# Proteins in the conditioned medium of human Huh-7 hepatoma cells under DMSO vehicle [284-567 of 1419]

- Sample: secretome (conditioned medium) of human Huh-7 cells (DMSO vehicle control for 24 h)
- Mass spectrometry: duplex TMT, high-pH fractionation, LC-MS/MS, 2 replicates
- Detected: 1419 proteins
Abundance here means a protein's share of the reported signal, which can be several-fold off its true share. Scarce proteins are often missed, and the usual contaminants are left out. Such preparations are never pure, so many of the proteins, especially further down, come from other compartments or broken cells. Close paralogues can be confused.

PRDX2 (Peroxiredoxin-2): 1000 ppm, known location: cytoplasm; RBMX (RNA-binding motif protein, X chromosome): 1000 ppm, known location: nucleus; NPEPPS (Puromycin-sensitive aminopeptidase): 1000 ppm, known location: cytoplasm and cytosol; APEH (Acylamino-acid-releasing enzyme): 1000 ppm, known location: cytoplasm; GLUD1/GLUD2 (Glutamate dehydrogenase 1, mitochondrial): 1000 ppm, known location: mitochondrion and endoplasmic reticulum; SAE1 (SUMO-activating enzyme subunit 1): 1000 ppm, known location: nucleus; SNRPA (U1 small nuclear ribonucleoprotein A): 1000 ppm, known location: nucleus; FGL1 (Fibrinogen-like protein 1): 1000 ppm, known location: secreted; DHX15 (ATP-dependent RNA helicase DHX15): 1000 ppm, known location: nucleus and nucleolus; PDIA6 (Protein disulfide-isomerase A6): 1000 ppm, known location: endoplasmic reticulum and cell membrane; OLA1 (Obg-like ATPase 1): 1000 ppm, known location: cytoplasm and nucleus; KIF5B (Kinesin-1 heavy chain): 1000 ppm, known location: cytoplasm and cytoskeleton; COPB1 (Coatomer subunit beta): 1000 ppm, known location: cytoplasm and Golgi; PGM2 (Phosphopentomutase): 1000 ppm, known location: cytoplasm and cytosol; PITPNB (Phosphatidylinositol transfer protein beta isoform): 990 ppm, known location: Golgi and endoplasmic reticulum; EIF1AX/EIF1AY (Eukaryotic translation initiation factor 1A, X-chromosomal): 990 ppm, known location: cytoplasm; PSMA5 (Proteasome subunit alpha type-5): 990 ppm, known location: cytoplasm and nucleus; NARS1 (Asparagine--tRNA ligase, cytoplasmic): 990 ppm, known location: cytoplasm; ADSL (Adenylosuccinate lyase): 990 ppm; RPS3A (Small ribosomal subunit protein eS1): 990 ppm, known location: cytoplasm and nucleus; EIF4G1 (Eukaryotic translation initiation factor 4 gamma 1): 980 ppm, known location: cytoplasm and nucleus; RPA1 (Replication protein A 70 kDa DNA-binding subunit): 970 ppm, known location: nucleus and pml body; ARPC4 (Actin-related protein 2/3 complex subunit 4): 970 ppm, known location: cytoplasm and cytoskeleton; TFPI (Tissue factor pathway inhibitor): 960 ppm, known location: secreted and microsome membrane.
LGALS1 (Galectin-1): 960 ppm, known location: secreted and extracellular space; APP (Amyloid-beta precursor protein): 960 ppm, known location: cell membrane and membrane; CRYZ (Quinone oxidoreductase): 960 ppm, known location: cytoplasm; RDX (Radixin): 960 ppm, known location: cell membrane and cytoplasm; PROS1 (Vitamin K-dependent protein S): 950 ppm, known location: secreted; SKP1 (S-phase kinase-associated protein 1): 950 ppm; THOP1 (Thimet oligopeptidase): 950 ppm, known location: cytoplasm; CAPRIN1 (Caprin-1): 950 ppm, known location: cytoplasm and cytoplasmic ribonucleoprotein granule; PLOD3 (Multifunctional procollagen lysine hydroxylase and glycosyltransferase LH3): 950 ppm, known location: rough endoplasmic reticulum and endoplasmic reticulum; RAB11B/RAB11A (Ras-related protein Rab-11B): 930 ppm, known location: recycling endosome membrane and cytoplasmic vesicle; B4GAT1 (Beta-1,4-glucuronyltransferase 1): 930 ppm, known location: Golgi; RANBP1 (Ran-specific GTPase-activating protein): 930 ppm; PLBD2 (Putative phospholipase B-like 2): 930 ppm, known location: lysosome; EIF3C/EIF3CL (Eukaryotic translation initiation factor 3 subunit C): 930 ppm, known location: cytoplasm; COPB2 (Coatomer subunit beta'): 930 ppm, known location: cytoplasm and cytosol; PTBP1 (Polypyrimidine tract-binding protein 1): 920 ppm, known location: nucleus; PFAS (Phosphoribosylformylglycinamidine synthase): 920 ppm, known location: cytoplasm; RTRAF (RNA transcription, translation and transport factor protein): 920 ppm, known location: nucleus and cytoplasm; NHERF1 (Na(+)/H(+) exchange regulatory cofactor NHE-RF1): 920 ppm, known location: cytoplasm and apical cell membrane; FDPS (Farnesyl pyrophosphate synthase): 910 ppm, known location: cytoplasm; PAK2 (Serine/threonine-protein kinase PAK 2): 910 ppm, known location: cytoplasm and nucleus; FABP5 (Fatty acid-binding protein 5): 910 ppm, known location: cytoplasm and nucleus; NQO1 (NAD(P)H dehydrogenase [quinone] 1): 910 ppm, known location: cytoplasm and cytosol; RPLP2 (Large ribosomal subunit protein P2): 910 ppm.
TNPO1 (Transportin-1): 910 ppm, known location: cytoplasm and nucleus; AP2A1 (AP-2 complex subunit alpha-1): 910 ppm, known location: cell membrane and membrane; PTMS (Parathymosin): 910 ppm; ILF3 (Interleukin enhancer-binding factor 3): 900 ppm, known location: nucleus and nucleolus; PRDX6 (Peroxiredoxin-6): 900 ppm, known location: cytoplasm and lysosome; DSTN (Destrin): 900 ppm; PHGDH (D-3-phosphoglycerate dehydrogenase): 900 ppm; TFRC (Transferrin receptor protein 1): 900 ppm, known location: cell membrane and melanosome; PPA1 (Inorganic pyrophosphatase): 900 ppm, known location: cytoplasm; OSBP (Oxysterol-binding protein 1): 900 ppm, known location: cytoplasm and cytosol; JAG1 (Protein jagged-1): 890 ppm, known location: membrane and cell membrane; ADSS2 (Adenylosuccinate synthetase isozyme 2): 880 ppm, known location: cytoplasm and mitochondrion; PGLS (6-phosphogluconolactonase): 880 ppm, known location: cytoplasm; EIF2S1 (Eukaryotic translation initiation factor 2 subunit 1): 880 ppm, known location: cytoplasm and stress granule; RUVBL2 (RuvB-like 2): 880 ppm, known location: nucleus and nucleoplasm; LUM (Lumican): 870 ppm, known location: secreted and extracellular space; ANXA5 (Annexin A5): 870 ppm; SEPTIN11 (Septin-11): 870 ppm, known location: cytoplasm and cytoskeleton; DDX39B (Spliceosome RNA helicase DDX39B): 860 ppm, known location: nucleus and cytoplasm; LMNB2 (Lamin-B2): 860 ppm, known location: nucleus; NAMPT (Nicotinamide phosphoribosyltransferase): 860 ppm, known location: nucleus and cytoplasm; TFG (Protein TFG): 850 ppm, known location: endoplasmic reticulum; TUBB4B/TUBB4A (Tubulin beta-4B chain): 850 ppm, known location: cytoplasm and cytoskeleton; DDX6 (Probable ATP-dependent RNA helicase DDX6): 850 ppm, known location: cytoplasm and p-body.
MCM2 (DNA replication licensing factor MCM2): 850 ppm, known location: nucleus and chromosome; OLFML3 (Olfactomedin-like protein 3): 850 ppm, known location: secreted; SAFB (Scaffold attachment factor B1): 840 ppm, known location: nucleus; PGAM1 (Phosphoglycerate mutase 1): 840 ppm; CTSZ (Cathepsin Z): 830 ppm, known location: lysosome; FABP1 (Fatty acid-binding protein, liver): 830 ppm, known location: cytoplasm; USP5 (Ubiquitin carboxyl-terminal hydrolase 5): 830 ppm, known location: cytoplasm and stress granule; SERPING1 (Plasma protease C1 inhibitor): 830 ppm, known location: secreted; GNS (N-acetylglucosamine-6-sulfatase): 820 ppm, known location: lysosome; MAGOH/MAGOHB (Protein mago nashi homolog): 820 ppm, known location: nucleus and cytoplasm; DDX5 (Probable ATP-dependent RNA helicase DDX5): 820 ppm, known location: nucleus and nucleolus; IRGQ (Immunity-related GTPase family Q protein): 820 ppm, known location: lysosome and cytoplasmic vesicle; MAPRE1 (Microtubule-associated protein RP/EB family member 1): 810 ppm, known location: cytoplasm and cytoskeleton; CACYBP (Calcyclin-binding protein): 810 ppm, known location: nucleus and cytoplasm; ADH5 (Alcohol dehydrogenase class-3): 810 ppm, known location: cytoplasm; LGALS3 (Galectin-3): 810 ppm, known location: cytoplasm and nucleus; PEPD (Xaa-Pro dipeptidase): 810 ppm; PSMD11 (26S proteasome non-ATPase regulatory subunit 11): 810 ppm, known location: nucleus and cytoplasm; TBCB (Tubulin-folding cofactor B): 810 ppm, known location: cytoplasm and cytoskeleton; GRB2 (Growth factor receptor-bound protein 2): 810 ppm, known location: nucleus and cytoplasm; PSMB5 (Proteasome subunit beta type-5): 810 ppm, known location: cytoplasm and nucleus; RRM1 (Ribonucleoside-diphosphate reductase large subunit): 800 ppm, known location: cytoplasm; SEPTIN9 (Septin-9): 800 ppm, known location: cytoplasm and cytoskeleton; GOT2 (Aspartate aminotransferase, mitochondrial): 800 ppm, known location: mitochondrion and cell membrane.
PTMA (Prothymosin alpha): 800 ppm, known location: nucleus; ME1 (NADP-dependent malic enzyme): 800 ppm, known location: cytoplasm; PSMC4 (26S proteasome regulatory subunit 6B): 790 ppm, known location: cytoplasm and nucleus; ICAM1 (Intercellular adhesion molecule 1): 790 ppm, known location: membrane; EIF5 (Eukaryotic translation initiation factor 5): 790 ppm, known location: cytoplasm; S100P (Protein S100-P): 790 ppm, known location: nucleus and cytoplasm; FST (Follistatin): 780 ppm, known location: secreted and nucleus; C1S (Complement C1s subcomponent): 780 ppm, known location: secreted and cell surface; SERPINH1 (Serpin H1): 780 ppm, known location: endoplasmic reticulum; PCBP2 (Poly(rC)-binding protein 2): 770 ppm, known location: nucleus and cytoplasm; MDK (Midkine): 770 ppm, known location: secreted; EIF3H (Eukaryotic translation initiation factor 3 subunit H): 770 ppm, known location: cytoplasm; GLO1 (Lactoylglutathione lyase): 770 ppm; ATXN10 (Ataxin-10): 770 ppm, known location: cytoplasm and perinuclear region; SCFD1 (Sec1 family domain-containing protein 1): 770 ppm, known location: cytoplasm and endoplasmic reticulum; RPS9 (Small ribosomal subunit protein uS4): 770 ppm, known location: cytoplasm and nucleus; ILF2 (Interleukin enhancer-binding factor 2): 770 ppm, known location: nucleus and nucleolus; SERPINB1 (Leukocyte elastase inhibitor): 760 ppm, known location: secreted and cytoplasm; HSPA9 (Stress-70 protein, mitochondrial): 760 ppm, known location: mitochondrion and nucleus; BZW2 (eIF5-mimic protein 1): 760 ppm, known location: cytoplasm; ST13/ST13P4/ST13P5 (Hsc70-interacting protein): 760 ppm, known location: cytoplasm; PCMT1 (Protein-L-isoaspartate(D-aspartate) O-methyltransferase): 760 ppm, known location: cytoplasm and cytosol; PDCD5 (Programmed cell death protein 5): 760 ppm; GLRX3 (Glutaredoxin-3): 750 ppm, known location: cytoplasm and cytosol.
SRSF7 (Serine/arginine-rich splicing factor 7): 750 ppm, known location: nucleus and cytoplasm; UBE2N/UBE2NL (Ubiquitin-conjugating enzyme E2 N): 750 ppm, known location: nucleus and cytoplasm; SDF4 (45 kDa calcium-binding protein): 750 ppm, known location: Golgi and cytoplasm; MARS1 (Methionine--tRNA ligase, cytoplasmic): 750 ppm, known location: cytoplasm and cytosol; PACSIN2 (Protein kinase C and casein kinase substrate in neurons protein 2): 750 ppm, known location: cytoplasm and cytoskeleton; CALU (Calumenin): 750 ppm, known location: endoplasmic reticulum and Golgi; KTN1 (Kinectin): 740 ppm, known location: endoplasmic reticulum; BPNT1 (3'(2'),5'-bisphosphate nucleotidase 1): 740 ppm; EWSR1 (RNA-binding protein EWS): 740 ppm, known location: nucleus and cytoplasm; L1RE1 (LINE-1 retrotransposable element ORF1 protein): 740 ppm, known location: nucleus and nucleolus; RPS6KA3 (Ribosomal protein S6 kinase alpha-3): 730 ppm, known location: nucleus and cytoplasm; AKR1B1 (Aldo-keto reductase family 1 member B1): 730 ppm, known location: cytoplasm; PSMD1 (26S proteasome non-ATPase regulatory subunit 1): 730 ppm; MATR3 (Matrin-3): 730 ppm, known location: nucleus; AMPD2 (AMP deaminase 2): 730 ppm; LTA4H (Leukotriene A-4 hydrolase): 730 ppm, known location: cytoplasm; SRSF1 (Serine/arginine-rich splicing factor 1): 720 ppm, known location: cytoplasm and nucleus; VPS29 (Vacuolar protein sorting-associated protein 29): 720 ppm, known location: cytoplasm and membrane; PCNA (Proliferating cell nuclear antigen): 720 ppm, known location: nucleus; PPP2CA (Serine/threonine-protein phosphatase 2A catalytic subunit alpha isoform): 720 ppm, known location: cytoplasm and nucleus; FEN1 (Flap endonuclease 1): 720 ppm, known location: nucleus and nucleolus; EFTUD2 (116 kDa U5 small nuclear ribonucleoprotein component): 710 ppm, known location: nucleus; SMS (Spermine synthase): 710 ppm; GCSH (Glycine cleavage system H protein, mitochondrial): 710 ppm, known location: mitochondrion.
RECQL (ATP-dependent DNA helicase Q1): 700 ppm, known location: nucleus; ACTR3 (Actin-related protein 3): 700 ppm, known location: cytoplasm and cytoskeleton; CMPK1 (UMP-CMP kinase): 700 ppm, known location: nucleus and cytoplasm; HMGB2 (High mobility group protein B2): 700 ppm, known location: nucleus and chromosome; PSMD8 (26S proteasome non-ATPase regulatory subunit 8): 700 ppm; CEMIP2 (Cell surface hyaluronidase CEMIP2): 700 ppm, known location: cell membrane; PSMD3 (26S proteasome non-ATPase regulatory subunit 3): 700 ppm; SRI (Sorcin): 700 ppm, known location: cytoplasm and sarcoplasmic reticulum membrane; PGM3 (Phosphoacetylglucosamine mutase): 700 ppm; PDLIM5 (PDZ and LIM domain protein 5): 700 ppm, known location: postsynaptic density and presynapse; HNRNPL (Heterogeneous nuclear ribonucleoprotein L): 700 ppm, known location: nucleus and nucleoplasm; GART (Trifunctional purine biosynthetic protein adenosine-3): 690 ppm; CBX3 (Chromobox protein homolog 3): 690 ppm, known location: nucleus; U2AF2 (Splicing factor U2AF 65 kDa subunit): 690 ppm, known location: nucleus; NUP50 (Nuclear pore complex protein Nup50): 680 ppm, known location: nucleus and nuclear pore complex; RPS27A/UBC (Ubiquitin-ribosomal protein eS31 fusion protein): 680 ppm, known location: cytoplasm and nucleus; ARPC1B (Actin related protein 2/3 complex subunit 1B): 680 ppm; NOLC1 (Nucleolar and coiled-body phosphoprotein 1): 680 ppm, known location: nucleus and nucleolus; EIF4A3 (Eukaryotic initiation factor 4A-III): 680 ppm, known location: nucleus and cytoplasm; ATP6V1A (V-type proton ATPase catalytic subunit A): 680 ppm, known location: cytoplasm and cytosol; PFDN6 (Prefoldin subunit 6): 680 ppm; EDF1 (Endothelial differentiation-related factor 1): 680 ppm, known location: cytoplasm and nucleus; ALCAM (CD166 antigen): 670 ppm, known location: cell membrane and cell projection; IGF2BP1 (Insulin-like growth factor 2 mRNA-binding protein 1): 670 ppm, known location: nucleus and cytoplasm.
GDI1 (Rab GDP dissociation inhibitor alpha): 670 ppm, known location: cytoplasm and Golgi; SF3B2 (Splicing factor 3B subunit 2): 670 ppm, known location: nucleus; ACTN1 (Alpha-actinin-1): 670 ppm, known location: cytoplasm and cytoskeleton; YWHAZ (14-3-3 protein zeta/delta): 660 ppm, known location: cytoplasm and melanosome; NACA (Nascent polypeptide-associated complex subunit alpha): 660 ppm, known location: cytoplasm and nucleus; VARS1 (Valine--tRNA ligase): 660 ppm; MCM3 (DNA replication licensing factor MCM3): 660 ppm, known location: nucleus and chromosome; NRP1 (Neuropilin-1): 660 ppm, known location: secreted and mitochondrion; MTHFD1 (C-1-tetrahydrofolate synthase, cytoplasmic): 660 ppm, known location: cytoplasm; ACAT2 (Acetyl-CoA acetyltransferase, cytosolic): 660 ppm, known location: cytoplasm and cytosol; PSMB3 (Proteasome subunit beta type-3): 650 ppm, known location: cytoplasm and nucleus; CTPS1 (CTP synthase 1): 650 ppm, known location: cytoplasm and cytosol; S100A11 (Protein S100-A11): 650 ppm, known location: cytoplasm and nucleus; YARS1 (Tyrosine--tRNA ligase, cytoplasmic): 650 ppm, known location: cytoplasm and nucleus; ETFA (Electron transfer flavoprotein subunit alpha, mitochondrial): 650 ppm, known location: mitochondrion; HNMT (Histamine N-methyltransferase): 650 ppm, known location: cytoplasm; PAFAH1B3 (Platelet-activating factor acetylhydrolase IB subunit alpha1): 640 ppm, known location: cytoplasm; PSPH (Phosphoserine phosphatase): 640 ppm, known location: cytoplasm and cytosol; HNRNPA1/HNRNPA1L2 (Heterogeneous nuclear ribonucleoprotein A1): 640 ppm, known location: nucleus and cytoplasm; PRDX3 (Thioredoxin-dependent peroxide reductase, mitochondrial): 640 ppm, known location: mitochondrion and cytoplasm; GLA (Alpha-galactosidase A): 640 ppm, known location: lysosome; PPP2R1A (Serine/threonine-protein phosphatase 2A 65 kDa regulatory subunit A alpha isoform): 640 ppm, known location: cytoplasm and nucleus; PAFAH1B1 (Platelet-activating factor acetylhydrolase IB subunit beta): 630 ppm, known location: cytoplasm and cytoskeleton; FSTL1 (Follistatin-related protein 1): 630 ppm, known location: secreted.
PCBP1 (Poly(rC)-binding protein 1): 630 ppm, known location: nucleus and cytoplasm; SERPINA6 (Corticosteroid-binding globulin): 630 ppm, known location: secreted; EEF1B2 (Elongation factor 1-beta): 620 ppm; CAB39 (Calcium-binding protein 39): 620 ppm, known location: cytoplasm; PSMC1 (26S proteasome regulatory subunit 4): 620 ppm, known location: cytoplasm and nucleus; PDLIM1 (PDZ and LIM domain protein 1): 620 ppm, known location: cytoplasm and cytoskeleton; RPS2 (Small ribosomal subunit protein uS5): 620 ppm, known location: cytoplasm and nucleus; RPSA (Small ribosomal subunit protein uS2): 610 ppm, known location: cell membrane and cytoplasm; HARS1 (Histidine--tRNA ligase, cytoplasmic): 610 ppm, known location: cytoplasm; CDC37 (Hsp90 co-chaperone Cdc37): 610 ppm, known location: cytoplasm; ISOC1 (Isochorismatase domain-containing protein 1): 610 ppm; KLC1/KLC2 (Kinesin light chain 1): 610 ppm, known location: cell projection and growth cone; AP1M1 (AP-1 complex subunit mu-1): 610 ppm, known location: Golgi and cytoplasmic vesicle; PUF60 (Poly(U)-binding-splicing factor PUF60): 600 ppm, known location: nucleus; SEPTIN2 (Septin-2): 600 ppm, known location: cytoplasm and cytoskeleton; F10 (Coagulation factor X): 600 ppm, known location: secreted; MCM4 (DNA replication licensing factor MCM4): 590 ppm, known location: nucleus and chromosome; NAP1L1 (Nucleosome assembly protein 1-like 1): 590 ppm, known location: nucleus and melanosome; AKR1A1 (Aldo-keto reductase family 1 member A1): 590 ppm, known location: cytoplasm and cytosol; HNRNPF (Heterogeneous nuclear ribonucleoprotein F): 590 ppm, known location: nucleus and nucleoplasm; RPL30 (Large ribosomal subunit protein eL30): 590 ppm, known location: cytoplasm; DHX9 (ATP-dependent RNA helicase A): 580 ppm, known location: nucleus and nucleoplasm; CIAPIN1 (Anamorsin): 580 ppm, known location: cytoplasm and nucleus; CXCL3/CXCL2 (C-X-C motif chemokine 3): 580 ppm, known location: secreted.
SARS1 (Serine--tRNA ligase, cytoplasmic): 580 ppm, known location: cytoplasm and nucleus; MVD (Diphosphomevalonate decarboxylase): 580 ppm, known location: cytoplasm; ERH (Enhancer of rudimentary homolog): 580 ppm, known location: nucleus; CSDE1 (Cold shock domain-containing protein E1): 570 ppm, known location: cytoplasm and stress granule; SGTA (Small glutamine-rich tetratricopeptide repeat-containing protein alpha): 570 ppm, known location: cytoplasm and nucleus; TXNDC17 (Thioredoxin domain-containing protein 17): 570 ppm, known location: cytoplasm; TRIP10 (Cdc42-interacting protein 4): 570 ppm, known location: cytoplasm and cytoskeleton; MT1E/MT1M/MT1L/… (Metallothionein-1E): 570 ppm; CAPG (Macrophage-capping protein): 570 ppm, known location: nucleus and cytoplasm; PVR (Poliovirus receptor): 570 ppm, known location: cell membrane and secreted; SH3BGRL3 (SH3 domain-binding glutamic acid-rich-like protein 3): 560 ppm, known location: cytoplasm and cytosol; ACIN1 (Apoptotic chromatin condensation inducer in the nucleus): 560 ppm, known location: nucleus and nucleoplasm; H2BC21/H2BC3/H2BC17/… (Histone H2B type 2-E): 560 ppm, known location: nucleus and chromosome; DDX1 (ATP-dependent RNA helicase DDX1): 560 ppm, known location: nucleus and cytoplasm; VASP (Vasodilator-stimulated phosphoprotein): 560 ppm, known location: cytoplasm and cytoskeleton; CDV3 (Protein CDV3 homolog): 560 ppm, known location: cytoplasm; BZW1 (eIF5-mimic protein 2): 550 ppm; HNRNPM (Heterogeneous nuclear ribonucleoprotein M): 550 ppm, known location: nucleus and nucleolus; RHOA/RHOC (Transforming protein RhoA): 550 ppm, known location: cell membrane and cytoplasm; THBS4 (Thrombospondin-4): 550 ppm, known location: endoplasmic reticulum and sarcoplasmic reticulum; MIX23 (Protein MIX23): 550 ppm; CDH2 (Cadherin-2): 540 ppm, known location: cell membrane and sarcolemma; IGFBP1 (Insulin-like growth factor-binding protein 1): 540 ppm, known location: secreted; CSTB (Cystatin-B): 540 ppm, known location: cytoplasm and nucleus.
EIF3J (Eukaryotic translation initiation factor 3 subunit J): 540 ppm, known location: cytoplasm; TOP1 (DNA topoisomerase 1): 540 ppm, known location: nucleus and nucleolus; NAXE (NAD(P)H-hydrate epimerase): 540 ppm, known location: mitochondrion and secreted; EEF1D (Elongation factor 1-delta): 530 ppm, known location: nucleus; NUCB1 (Nucleobindin-1): 530 ppm, known location: Golgi and cytoplasm; HNRNPAB (Heterogeneous nuclear ribonucleoprotein A/B): 530 ppm, known location: nucleus and cytoplasm; CBX5 (Chromobox protein homolog 5): 530 ppm, known location: nucleus and chromosome; CKB (Creatine kinase B-type): 530 ppm, known location: cytoplasm and cytosol; HMGN2 (Non-histone chromosomal protein HMG-17): 530 ppm, known location: nucleus and cytoplasm; CORO1B (Coronin-1B): 530 ppm, known location: cytoplasm and cytoskeleton; CDC42 (Cell division control protein 42 homolog): 530 ppm, known location: cell membrane and cytoplasm; QARS1 (Glutamine--tRNA ligase): 530 ppm, known location: cytoplasm and cytosol; MYL6 (Myosin light polypeptide 6): 530 ppm; CCN1 (CCN family member 1): 520 ppm, seen in 1 of 2, known location: secreted; PPP1CA (Serine/threonine-protein phosphatase PP1-alpha catalytic subunit): 520 ppm, known location: cytoplasm and nucleus; HGD (Homogentisate 1,2-dioxygenase): 520 ppm; TPM2 (Tropomyosin beta chain): 520 ppm, known location: cytoplasm and cytoskeleton; PPM1G (Protein phosphatase 1G): 520 ppm, known location: cytoplasm and membrane; DDX3X (ATP-dependent RNA helicase DDX3X): 520 ppm; PSME2 (Proteasome activator complex subunit 2): 520 ppm; DNAJC8 (DnaJ homolog subfamily C member 8): 510 ppm, known location: nucleus; PSMB6 (Proteasome subunit beta type-6): 510 ppm, known location: cytoplasm and nucleus; PSMD12 (26S proteasome non-ATPase regulatory subunit 12): 510 ppm; AP2M1 (AP-2 complex subunit mu): 510 ppm, known location: cell membrane and membrane.
CTNNB1 (Catenin beta-1): 510 ppm, known location: cytoplasm and nucleus; ESD (S-formylglutathione hydrolase): 510 ppm, known location: cytoplasm and cytoplasmic vesicle; PRPF19 (Pre-mRNA-processing factor 19): 510 ppm, known location: nucleus and nucleoplasm; ARPC2 (Actin-related protein 2/3 complex subunit 2): 500 ppm, known location: cytoplasm and cytoskeleton; NUDT21 (Cleavage and polyadenylation specificity factor subunit 5): 500 ppm, known location: nucleus and cytoplasm; YWHAQ (14-3-3 protein theta): 500 ppm, known location: cytoplasm; SRP9 (Signal recognition particle 9 kDa protein): 500 ppm, known location: cytoplasm; SOD1 (Superoxide dismutase [Cu-Zn]): 500 ppm, known location: cytoplasm and nucleus; ASF1A/ASF1B (Histone chaperone ASF1A): 500 ppm, known location: nucleus and chromosome; NRDC (Nardilysin): 500 ppm, known location: mitochondrion and cell projection; CTSA (Lysosomal protective protein): 490 ppm, known location: lysosome; CLUH (Clustered mitochondria protein homolog): 490 ppm, known location: cytoplasm and cytoplasmic granule; NAA15 (N-alpha-acetyltransferase 15, NatA auxiliary subunit): 490 ppm, known location: cytoplasm and nucleus; AIP (AH receptor-interacting protein): 490 ppm, known location: cytoplasm; BAG2 (BAG family molecular chaperone regulator 2): 490 ppm; AP1G1 (AP-1 complex subunit gamma-1): 490 ppm, known location: Golgi and cytoplasmic vesicle; HINT1 (Adenosine 5'-monophosphoramidase HINT1): 490 ppm, known location: cytoplasm and nucleus; CXCL6 (C-X-C motif chemokine 6): 490 ppm, known location: secreted; DDAH2 (Putative hydrolase DDAH2): 490 ppm, known location: cytoplasm and mitochondrion; DCTN2 (Dynactin subunit 2): 490 ppm, known location: cytoplasm and cytoskeleton.